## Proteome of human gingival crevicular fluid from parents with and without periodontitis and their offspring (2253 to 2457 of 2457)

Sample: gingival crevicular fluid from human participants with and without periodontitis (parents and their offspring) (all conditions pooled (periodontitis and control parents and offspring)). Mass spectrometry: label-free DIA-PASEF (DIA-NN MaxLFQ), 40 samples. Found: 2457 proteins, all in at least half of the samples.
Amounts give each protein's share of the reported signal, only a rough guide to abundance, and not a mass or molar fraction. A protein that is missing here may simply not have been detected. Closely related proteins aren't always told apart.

  PIK3R4 – Phosphoinositide 3-kinase regulatory subunit 4; 17 ppm, detected in 36 of 40
  GSTM2 – Glutathione S-transferase Mu 2; 17 ppm, detected in 36 of 40
  ARHGEF10L – Rho guanine nucleotide exchange factor 10-like protein; 17 ppm, detected in 35 of 40
  NUP50 – Nuclear pore complex protein Nup50; 17 ppm, detected in 33 of 40
  3-hydroxybutyryl-CoA – 3-hydroxybutyryl-CoA; 17 ppm, detected in 28 of 40
  EPHX1 – Epoxide hydrolase 1; 17 ppm, detected in 28 of 40
  BABAM1 – BRISC and BRCA1-A complex member 1; 17 ppm, detected in 31 of 40
  FPR1 – fMet-Leu-Phe receptor; 17 ppm, detected in 24 of 40
  Hydroxypyruvate – Hydroxypyruvate; 16 ppm, detected in 20 of 40
  DENND4C – DENN domain-containing protein 4C; 16 ppm, detected in 35 of 40
  PE-PGRS; 16 ppm, detected in 20 of 40
  PRMT5 – Protein arginine N-methyltransferase 5; 16 ppm, detected in 30 of 40
  Phosphoglucosamine – Phosphoglucosamine; 16 ppm, detected in 31 of 40
  SEQF1674_00302; 16 ppm, detected in 23 of 40
  SEQF2760_00217; 16 ppm, detected in 24 of 40
  STT3B – Dolichyl-diphosphooligosaccharide--protein glycosyltransferase subunit STT3B; 16 ppm, detected in 20 of 40
  PREX1 – Phosphatidylinositol 3,4,5-trisphosphate-dependent Rac exchanger 1 protein; 16 ppm, detected in 32 of 40
  NDUFB9 – NADH dehydrogenase [ubiquinone] 1 beta subcomplex subunit 9; 16 ppm, detected in 26 of 40
  Biotin – Biotin; 16 ppm, detected in 27 of 40
  STX11 – Syntaxin-11; 16 ppm, detected in 37 of 40
  SEQF1678_00699; 16 ppm, detected in 29 of 40
  SYNE2 – Nesprin-2; 16 ppm, detected in 39 of 40
  CCAR2 – Cell cycle and apoptosis regulator protein 2; 16 ppm, detected in 31 of 40
  ZC3HAV1 – Zinc finger CCCH-type antiviral protein 1; 16 ppm, detected in 37 of 40
  PDS5B – Sister chromatid cohesion protein PDS5 homolog B; 16 ppm, detected in 29 of 40
  FCGR2A/FCGR2C – Low affinity immunoglobulin gamma Fc region receptor II-a; 16 ppm, detected in 20 of 40
  SEQF1451_00101; 16 ppm, detected in 20 of 40
  HMGCL – Hydroxymethylglutaryl-CoA lyase, mitochondrial; 15 ppm, detected in 38 of 40
  OAS2 – 2'-5'-oligoadenylate synthase 2; 15 ppm, detected in 31 of 40
  SMARCE1 – SWI/SNF-related matrix-associated actin-dependent regulator of chromatin subfamily E member 1; 15 ppm, detected in 27 of 40
  SEQF2634_01721; 15 ppm, detected in 20 of 40
  AKAP13 – A-kinase anchor protein 13; 15 ppm, detected in 36 of 40
  GOLM1 – Golgi membrane protein 1; 15 ppm, detected in 28 of 40
  EHBP1L1 – EH domain-binding protein 1-like protein 1; 15 ppm, detected in 36 of 40
  CLSTN1 – Calsyntenin-1; 15 ppm, detected in 32 of 40
  N-acetylmuramoyl-L-alanine – N-acetylmuramoyl-L-alanine; 15 ppm, detected in 20 of 40
  Carboxynorspermidine – Carboxynorspermidine; 15 ppm, detected in 24 of 40
  Tryptophanase – Tryptophanase; 15 ppm, detected in 22 of 40
  Manganese – Manganese; 15 ppm, detected in 23 of 40
  Metalloregulation – Metalloregulation; 15 ppm, detected in 26 of 40
  Alpha-1 – Alpha-1,4-glucan:maltose-1-phosphate; 15 ppm, detected in 30 of 40
  ABCD3 – ATP-binding cassette sub-family D member 3; 15 ppm, detected in 35 of 40
  SEQF1660_01791; 15 ppm, detected in 25 of 40
  SEQF1593_00799; 15 ppm, detected in 24 of 40
  FYCO1 – FYVE and coiled-coil domain-containing protein 1; 15 ppm, detected in 25 of 40
  MCCC2 – Methylcrotonoyl-CoA carboxylase beta chain, mitochondrial; 15 ppm, detected in 31 of 40
  CPOX – Oxygen-dependent coproporphyrinogen-III oxidase, mitochondrial; 15 ppm, detected in 30 of 40
  IRGQ – Immunity-related GTPase family Q protein; 14 ppm, detected in 25 of 40
  SEQF2502_01960; 14 ppm, detected in 22 of 40
  Heme-binding – Heme-binding; 14 ppm, detected in 24 of 40
  MANBA – Beta-mannosidase; 14 ppm, detected in 34 of 40
  TFCP2 – Alpha-globin transcription factor CP2; 14 ppm, detected in 34 of 40
  Efem/EfeO; 14 ppm, detected in 25 of 40
  PPP6R3 – Serine/threonine-protein phosphatase 6 regulatory subunit 3; 14 ppm, detected in 33 of 40
  NPEPL1 – Probable aminopeptidase NPEPL1; 14 ppm, detected in 26 of 40
  PDPK1 – 3-phosphoinositide-dependent protein kinase 1; 14 ppm, detected in 35 of 40
  Maltose/maltodextrin-binding – Maltose/maltodextrin-binding; 14 ppm, detected in 23 of 40
  FIS1 – Mitochondrial fission 1 protein; 14 ppm, detected in 31 of 40
  DNA-binding – DNA-binding; 14 ppm, detected in 28 of 40
  GTP-binding – GTP-binding; 14 ppm, detected in 22 of 40
  VWA5A – von Willebrand factor A domain-containing protein 5A; 14 ppm, detected in 26 of 40
  Iron-utilization – Iron-utilization; 14 ppm, detected in 20 of 40
  COPS7A – COP9 signalosome complex subunit 7a; 14 ppm, detected in 24 of 40
  PKLR – Pyruvate kinase PKLR; 13 ppm, detected in 25 of 40
  MRE11 – Double-strand break repair protein MRE11; 13 ppm, detected in 27 of 40
  AP2A2 – AP-2 complex subunit alpha-2; 13 ppm, detected in 35 of 40
  TMEM33 – Transmembrane protein 33; 13 ppm, detected in 31 of 40
  ITCH – E3 ubiquitin-protein ligase Itchy homolog; 13 ppm, detected in 31 of 40
  RDH11 – Retinol dehydrogenase 11; 13 ppm, detected in 34 of 40
  KLK12 – Kallikrein-12; 13 ppm, detected in 28 of 40
  FKBP15 – FK506-binding protein 15; 13 ppm, detected in 34 of 40
  LAMTOR2 – Ragulator complex protein LAMTOR2; 13 ppm, detected in 24 of 40
  PTER – N-acetyltaurine hydrolase; 13 ppm, detected in 29 of 40
  SHPK – Sedoheptulokinase; 13 ppm, detected in 35 of 40
  IPO7 – Importin-7; 13 ppm, detected in 30 of 40
  AIMP2 – Aminoacyl tRNA synthase complex-interacting multifunctional protein 2; 13 ppm, detected in 37 of 40
  USP39 – Ubiquitin carboxyl-terminal hydrolase 39; 13 ppm, detected in 35 of 40
  Oligopeptide-binding – Oligopeptide-binding; 13 ppm, detected in 26 of 40
  APOL2 – Apolipoprotein L2; 13 ppm
  VMP1 – Vacuole membrane protein 1; 13 ppm, detected in 30 of 40
  TRIP12 – E3 ubiquitin-protein ligase TRIP12; 13 ppm, detected in 36 of 40
  PHKB – Phosphorylase b kinase regulatory subunit beta; 13 ppm, detected in 36 of 40
  SEQF1610_01522; 13 ppm, detected in 22 of 40
  ADD2 – Beta-adducin; 13 ppm, detected in 23 of 40
  SEQF1078_01287; 13 ppm, detected in 25 of 40
  CheY-P; 13 ppm, detected in 24 of 40
  SEQF1602_02396; 13 ppm, detected in 21 of 40
  Cinnamoyl-CoA:phenyllactate – Cinnamoyl-CoA:phenyllactate; 13 ppm, detected in 21 of 40
  Glutaconyl-CoA – Glutaconyl-CoA; 12 ppm, detected in 27 of 40
  SRRM2 – Serine/arginine repetitive matrix protein 2; 12 ppm, detected in 31 of 40
  APP – Amyloid-beta precursor protein; 12 ppm, detected in 30 of 40
  WDFY4 – WD repeat- and FYVE domain-containing protein 4; 12 ppm, detected in 24 of 40
  MAPKAPK3 – MAP kinase-activated protein kinase 3; 12 ppm, detected in 22 of 40
  FAHD1 – Oxaloacetate tautomerase FAHD1, mitochondrial; 12 ppm, detected in 34 of 40
  Multidrug – Multidrug; 12 ppm, detected in 25 of 40
  PDCD4 – Programmed cell death protein 4; 12 ppm, detected in 24 of 40
  TBL1XR1 – F-box-like/WD repeat-containing protein TBL1XR1; 12 ppm, detected in 35 of 40
  Translation – Translation; 12 ppm, detected in 23 of 40
  CPA4 – Carboxypeptidase A4; 12 ppm, detected in 22 of 40
  SEQF1731_01842; 12 ppm, detected in 22 of 40
  MARCKSL1 – MARCKS-related protein; 12 ppm, detected in 36 of 40
  PAPSS2 – Bifunctional 3'-phosphoadenosine 5'-phosphosulfate synthase 2; 12 ppm, detected in 24 of 40
  L-asparaginase – L-asparaginase; 12 ppm, detected in 20 of 40
  Ribokinase – Ribokinase; 12 ppm, detected in 23 of 40
  OXR1 – Oxidation resistance protein 1; 12 ppm, detected in 26 of 40
  COL17A1 – Collagen alpha-1(XVII) chain; 12 ppm, detected in 28 of 40
  ARHGEF7 – Rho guanine nucleotide exchange factor 7; 12 ppm, detected in 33 of 40
  STAT2 – Signal transducer and activator of transcription 2; 12 ppm, detected in 20 of 40
  L-erythro-3 – L-erythro-3,5-diaminohexanoate; 12 ppm, detected in 20 of 40
  PLAA – Phospholipase A-2-activating protein; 12 ppm, detected in 38 of 40
  Acid; 12 ppm, detected in 21 of 40
  SEQF2434_01981; 12 ppm, detected in 27 of 40
  Malolactic – Malolactic; 11 ppm, detected in 21 of 40
  Nitrate – Nitrate; 11 ppm, detected in 20 of 40
  BAIAP2L1 – BAR/IMD domain-containing adapter protein 2-like 1; 11 ppm, detected in 29 of 40
  NIPSNAP3A – Protein NipSnap homolog 3A; 11 ppm, detected in 26 of 40
  ASPH – Aspartyl/asparaginyl beta-hydroxylase; 11 ppm, detected in 32 of 40
  SFXN3 – Sideroflexin-3; 11 ppm, detected in 21 of 40
  STAM – Signal transducing adapter molecule 1; 11 ppm, detected in 22 of 40
  RAD50 – DNA repair protein RAD50; 11 ppm, detected in 38 of 40
  RBM14 – RNA-binding protein 14; 11 ppm, detected in 20 of 40
  4-alpha-glucanotransferase – 4-alpha-glucanotransferase; 11 ppm, detected in 20 of 40
  Imidazolonepropionase – Imidazolonepropionase; 11 ppm, detected in 20 of 40
  GMFB – Glia maturation factor beta; 11 ppm, detected in 22 of 40
  6-phosphogluconate – 6-phosphogluconate; 11 ppm, detected in 22 of 40
  VCAM1 – Vascular cell adhesion protein 1; 11 ppm, detected in 21 of 40
  ARL8B – ADP-ribosylation factor-like protein 8B; 11 ppm, detected in 24 of 40
  KLC3 – Kinesin light chain 3; 11 ppm, detected in 28 of 40
  ITGB3 – Integrin beta-3; 10 ppm, detected in 28 of 40
  ARHGAP15 – Rho GTPase-activating protein 15; 10 ppm, detected in 33 of 40
  Transcriptional – Transcriptional; 10 ppm, detected in 20 of 40
  WASH6P – WAS protein family homolog 6; 10 ppm, detected in 26 of 40
  BIN1 – Myc box-dependent-interacting protein 1; 10 ppm, detected in 32 of 40
  NUP205 – Nuclear pore complex protein Nup205; 10 ppm, detected in 32 of 40
  SEC16A – Protein transport protein Sec16A; 10 ppm, detected in 31 of 40
  SNX12 – Sorting nexin-12; 10 ppm, detected in 20 of 40
  PLXNB2 – Plexin-B2; 10 ppm, detected in 27 of 40
  PARP1 – Poly [ADP-ribose] polymerase 1; 10 ppm, detected in 25 of 40
  SON – Protein SON; 10 ppm, detected in 28 of 40
  EXOC8 – Exocyst complex component 8; 10 ppm, detected in 27 of 40
  CDH13 – Cadherin-13; 9.9 ppm, detected in 27 of 40
  SEQF1915_00776; 9.9 ppm, detected in 25 of 40
  Dihydrolipoyllysine-residue – Dihydrolipoyllysine-residue; 9.9 ppm, detected in 20 of 40
  RAD21 – Double-strand-break repair protein rad21 homolog; 9.9 ppm, detected in 30 of 40
  MRC2 – C-type mannose receptor 2; 9.8 ppm, detected in 25 of 40
  CALD1 – Caldesmon; 9.8 ppm, detected in 25 of 40
  TNIP1 – TNFAIP3-interacting protein 1; 9.7 ppm, detected in 22 of 40
  SEQF1039_00879; 9.7 ppm, detected in 23 of 40
  Glutamine--fructose-6-phosphate – Glutamine--fructose-6-phosphate; 9.6 ppm, detected in 23 of 40
  PNPO – Pyridoxine-5'-phosphate oxidase; 9.6 ppm, detected in 21 of 40
  ACADS – Short-chain specific acyl-CoA dehydrogenase, mitochondrial; 9.5 ppm, detected in 21 of 40
  GOLGB1 – Golgin subfamily B member 1; 9.5 ppm, detected in 24 of 40
  SART3 – Spliceosome associated factor 3, U4/U6 recycling protein; 9.4 ppm, detected in 28 of 40
  IFIT1 – Antiviral innate immune response effector IFIT1; 9.2 ppm, detected in 22 of 40
  SEPTIN11 – Septin-11; 9.2 ppm, detected in 24 of 40
  MBOAT2 – Membrane-bound glycerophospholipid O-acyltransferase 2; 9.1 ppm, detected in 25 of 40
  JUNB – Transcription factor JunB; 8.8 ppm, detected in 21 of 40
  PRSS22 – Brain-specific serine protease 4; 8.6 ppm, detected in 29 of 40
  ZZEF1 – Zinc finger ZZ-type and EF-hand domain-containing protein 1; 8.6 ppm, detected in 28 of 40
  SEQF1013_02399; 8.6 ppm, detected in 22 of 40
  Adenosylhomocysteinase – Adenosylhomocysteinase; 8.5 ppm, detected in 21 of 40
  SEPHS1 – Selenide, water dikinase 1; 8.5 ppm, detected in 27 of 40
  SEC14L2 – SEC14-like protein 2; 8.5 ppm, detected in 27 of 40
  Signal – Signal; 8.5 ppm, detected in 26 of 40
  KIF21A – Kinesin-like protein KIF21A; 8.4 ppm, detected in 29 of 40
  MST1 – Hepatocyte growth factor-like protein; 8.4 ppm, detected in 21 of 40
  UBQLN2 – Ubiquilin-2; 8.4 ppm, detected in 27 of 40
  TBK1 – Serine/threonine-protein kinase TBK1; 8.4 ppm, detected in 29 of 40
  EXOC7 – Exocyst complex component 7; 8.2 ppm, detected in 23 of 40
  Ribosomal – Ribosomal; 8.1 ppm, detected in 20 of 40
  RRM1 – Ribonucleoside-diphosphate reductase large subunit; 8.1 ppm, detected in 30 of 40
  RELCH – RAB11-binding protein RELCH; 8 ppm, detected in 36 of 40
  PPP2R1B – Serine/threonine-protein phosphatase 2A 65 kDa regulatory subunit A beta isoform; 8 ppm, detected in 29 of 40
  Acryloyl-CoA – Acryloyl-CoA; 7.7 ppm, detected in 24 of 40
  HINT2 – Adenosine 5'-monophosphoramidase HINT2; 7.5 ppm, detected in 32 of 40
  sn-glycerol-3-phosphate – sn-glycerol-3-phosphate; 7.5 ppm, detected in 21 of 40
  MGLL – Monoglyceride lipase; 7.5 ppm, detected in 34 of 40
  TOR1A – Torsin-1A; 7.4 ppm, detected in 23 of 40
  LGALSL – Galectin-related protein; 7.3 ppm, detected in 26 of 40
  GIPC1 – PDZ domain-containing protein GIPC1; 7.3 ppm, detected in 24 of 40
  GBF1 – Golgi-specific brefeldin A-resistance guanine nucleotide exchange factor 1; 7.1 ppm, detected in 23 of 40
  TPPP3 – Tubulin polymerization-promoting protein family member 3; 7.1 ppm, detected in 20 of 40
  NCAM1 – Neural cell adhesion molecule 1; 6.9 ppm, detected in 26 of 40
  ABC; 6.8 ppm, detected in 23 of 40
  CAVIN1 – Caveolae-associated protein 1; 6.4 ppm, detected in 21 of 40
  Serotype-specific – Serotype-specific; 6.3 ppm, detected in 22 of 40
  Universal – Universal; 6.1 ppm, detected in 23 of 40
  GATAD2A – Transcriptional repressor p66-alpha; 6.1 ppm, detected in 25 of 40
  PLXNC1 – Plexin-C1; 6 ppm, detected in 25 of 40
  O-ureido-L-serine – O-ureido-L-serine; 5.7 ppm, detected in 20 of 40
  Uracil-DNA – Uracil-DNA; 5.7 ppm, detected in 20 of 40
  SUPT5H – Transcription elongation factor SPT5; 5.5 ppm, detected in 21 of 40
  GSDMA – Gasdermin-A; 5.4 ppm, detected in 20 of 40
  VPS18 – Vacuolar protein sorting-associated protein 18 homolog; 5.4 ppm, detected in 22 of 40
  MSLN – Mesothelin; 5.3 ppm, detected in 20 of 40
  ARMC10 – Armadillo repeat-containing protein 10; 5.2 ppm, detected in 21 of 40
  EPB41L3 – Band 4.1-like protein 3; 5.2 ppm, detected in 24 of 40
  Peptide – Peptide; 4.8 ppm, detected in 22 of 40
  CSNK2A2 – Casein kinase II subunit alpha'; 4.5 ppm, detected in 20 of 40
  COPE – Coatomer subunit epsilon; 4.3 ppm, detected in 21 of 40
  P4HA2 – Prolyl 4-hydroxylase subunit alpha-2; 4.1 ppm, detected in 22 of 40
  SARS2 – Serine--tRNA ligase, mitochondrial; 3.5 ppm, detected in 23 of 40
  STK3 – Serine/threonine-protein kinase 3; 2.8 ppm, detected in 20 of 40
  CYB5R4 – Cytochrome b5 reductase 4; 2.6 ppm, detected in 20 of 40
  Isoleucine--tRNA – Isoleucine--tRNA; 1.9 ppm, detected in 20 of 40